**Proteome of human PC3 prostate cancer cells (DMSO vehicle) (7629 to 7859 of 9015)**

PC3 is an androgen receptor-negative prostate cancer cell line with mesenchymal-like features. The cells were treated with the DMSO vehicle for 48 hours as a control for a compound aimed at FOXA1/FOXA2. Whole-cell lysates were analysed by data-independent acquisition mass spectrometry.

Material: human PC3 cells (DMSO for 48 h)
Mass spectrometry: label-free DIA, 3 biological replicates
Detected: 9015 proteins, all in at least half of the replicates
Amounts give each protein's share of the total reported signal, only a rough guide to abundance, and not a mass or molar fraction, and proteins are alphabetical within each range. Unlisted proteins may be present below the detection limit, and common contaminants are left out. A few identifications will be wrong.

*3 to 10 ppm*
ABCD4 [O14678]
ABHD17C [Q6PCB6]
ACBD7 [Q8N6N7]
ADCY9 [O60503]
ADGRL1 [O94910]
AFAP1L1 [Q8TED9]
AGGF1 [Q8N302]
AKIRIN1 [Q9H9L7]
ALG3 [Q92685]
ALPK3 [Q96L96]
ALS2CL [Q60I27]
ANKRD11 [Q6UB99]
ANKRD16 [Q6P6B7]
ANKRD39 [Q53RE8]
ANKRD46 [Q86W74]
ANKS6 [Q68DC2]
AOC1 [P19801]
ARHGEF3 [Q9NR81]
ARL5A [Q9Y689]
ATAD5 [Q96QE3]
ATP7B [P35670]
BAK1 [Q16611]
BCHE [P06276]
BCL3 [P20749]
BOK [Q9UMX3]
C5orf34 [Q96MH7]
CA12 [O43570]
CAAP1 [Q9H8G2]
CBX6 [O95503]
CCDC186 [Q7Z3E2]
CCDC85B [Q15834]
CD70 [P32970]
CDC42EP3 [Q9UKI2]
CDCA3 [Q99618]
CDH3 [P22223]
CDYL2 [Q8N8U2]
CEP78 [Q5JTW2]
CHFR [Q96EP1]
CHIC2 [Q9UKJ5]
CHN1 [P15882]
CLIC3 [O95833]
CLUAP1 [Q96AJ1]
COQ10B [Q9H8M1]
CPT1C [Q8TCG5]
CRTC3 [Q6UUV7]
CSNK1G3 [Q9Y6M4]
CTSF [Q9UBX1]
CYTH1 [Q15438]
DAB2IP [Q5VWQ8]
DMTN [Q08495]
DNAJC12 [Q9UKB3]
DNAJC14 [Q6Y2X3]
DNLZ [Q5SXM8]
DSC2 [Q02487]
DUSP22 [Q9NRW4]
DXO [O77932]
EDEM1 [Q92611]
EDEM2 [Q9BV94]
EME1 [Q96AY2]
ENOX2 [Q16206]
ERCC5 [P28715]
ERF [P50548]
ERICH5 [Q6P6B1]
ESPN [B1AK53]
EYA4 [O95677]
FAM161A [Q3B820]
FAM193A [A0A1B0GVL4]
FBXL15 [Q9H469]
FBXO46 [Q6PJ61]
FBXO5 [Q9UKT4]
FKTN [O75072]
FRMD4B [Q9Y2L6]
FRS2 [Q8WU20]
FZD1 [Q9UP38]
GAB1 [Q13480]
GALNT11 [Q8NCW6]
GAREM1 [Q9H706]
GAS2L3 [Q86XJ1]
GCH1 [P30793]
GNB5 [O14775]
GORAB [Q5T7V8]
GPR180 [Q86V85]
GPSM2 [P81274]
GRAMD4 [Q6IC98]
GTF2IRD1 [Q9UHL9]
GUCY1A1 [Q02108]
GZF1 [Q9H116]
HELB [Q8NG08]
HIF1A [Q16665]
HMG20B [Q9P0W2]
HMGXB3 [Q12766]
IL13RA1 [P78552]
IL17RA [Q96F46]
INPP5E [Q9NRR6]
IPPK [Q9H8X2]
ITGBL1 [O95965]
KAT5 [Q92993]
KBTBD7 [Q8WVZ9]
KLC3 [Q6P597]
KLHDC8B [Q8IXV7]
KLHL13 [Q9P2N7]
L1CAM [P32004]
L3MBTL4 [Q8NA19]
LENG9 [Q96B70]
LMBRD2 [Q68DH5]
LRFN4 [Q6PJG9]
LRP5 [O75197]
LRRC8B [Q6P9F7]
MAFG [O15525]
MAP9 [Q49MG5]
MAPK8IP3 [Q9UPT6]
MBTPS2 [O43462]
MEAF6 [Q9HAF1]
MEX3D [Q86XN8]
MID1IP1 [Q9NPA3]
MITF [O75030]
MOB3C [Q70IA8]
MOCS1 [Q9NZB8]
MTRF1 [O75570]
MTRF1L [Q9UGC7]
NCOA1 [Q15788]
NDST1 [P52848]
NEIL2 [Q969S2]
NEK3 [P51956]
NET1 [Q7Z628]
NHSL1 [Q5SYE7]
NR2C1 [P13056]
NTSR1 [P30989]
NUDT4 [Q9NZJ9]
OCLN [Q16625]
OSCP1 [Q8WVF1]
OSMR [Q99650]
P3H2 [Q8IVL5]
PASK [Q96RG2]
PAX6 [P26367]
PCGF2 [P35227]
PCNX1 [Q96RV3]
PDE3A [Q14432]
PDE7A [Q13946]
PHF21A [Q96BD5]
PHLDA3 [Q9Y5J5]
PHOSPHO2 [Q8TCD6]
PIDD1 [Q9HB75]
PINX1 [Q96BK5]
PJA1 [Q8NG27]
PKN3 [Q6P5Z2]
PKNOX1 [P55347]
PLCG2 [P16885]
PLEKHG4 [Q58EX7]
POC5 [Q8NA72]
POLM [Q9NP87]
PPTC7 [Q8NI37]
PRDM10 [Q9NQV6]
PRR14L [Q5THK1]
PTK6 [Q13882]
PTPN13 [Q12923]
RASSF4 [Q9H2L5]
RASSF5 [Q8WWW0]
RBL2 [Q08999]
RCCD1 [A6NED2]
RGPD8/RGPD5 [O14715]
RHOBTB3 [O94955]
RNF11 [Q9Y3C5]
RNF141 [Q8WVD5]
RNF187 [Q5TA31]
RNF5 [Q99942]
RNPC3 [Q96LT9]
RUBCN [Q92622]
RXRA [P19793]
SAMD9L [Q8IVG5]
SASS6 [Q6UVJ0]
SCD5 [Q86SK9]
SCIN [Q9Y6U3]
SDE2 [Q6IQ49]
SECISBP2 [Q96T21]
SEPHS2 [Q99611]
SETD9 [Q8NE22]
SIAH1 [Q8IUQ4]
SIKE1 [Q9BRV8]
SIX1 [Q15475]
SLBP [Q14493]
SLC26A6 [Q9BXS9]
SLC29A3 [Q9BZD2]
SLC50A1 [Q9BRV3]
SMUG1 [Q53HV7]
SREBF2 [Q12772]
SREK1IP1 [Q8N9Q2]
STAT6 [P42226]
STK11 [Q15831]
STX1A [Q16623]
SWSAP1 [Q6NVH7]
SYF2 [O95926]
SYT1 [P21579]
TARS3 [A2RTX5]
TASP1 [Q9H6P5]
TATDN2 [Q93075]
TBRG1 [Q3YBR2]
TIGD5 [Q53EQ6]
TLCD3A [Q8TBR7]
TMEM131L [A2VDJ0]
TMEM183A [Q8IXX5]
TMEM248 [Q9NWD8]
TMEM35B [Q8NCS4]
TMEM40 [Q8WWA1]
TRIM2 [Q9C040]
TRIM46 [Q7Z4K8]
TRMT13 [Q9NUP7]
TSTD2 [Q5T7W7]
TTC31 [Q49AM3]
TTC7A [Q9ULT0]
UBL3 [O95164]
UQCC4 [Q4G0I0]
VASN [Q6EMK4]
WDR53 [Q7Z5U6]
WHR1 [P49842]
WNT5A [P41221]
ZC3H6 [P61129]
ZNF16 [P17020]
ZNF324 [O75467]
ZNF446 [Q9NWS9]
ZNF532 [Q9HCE3]
ZNF552 [Q9H707]
ZNF580 [Q9UK33]
ZNF667 [Q5HYK9]
ZNF672 [Q499Z4]
ZNF740 [Q8NDX6]
ZNF823 [P16415]
ZNF865 [P0CJ78]
ZNF91 [Q05481]
ZSCAN26 [Q16670]
ZZZ3 [Q8IYH5]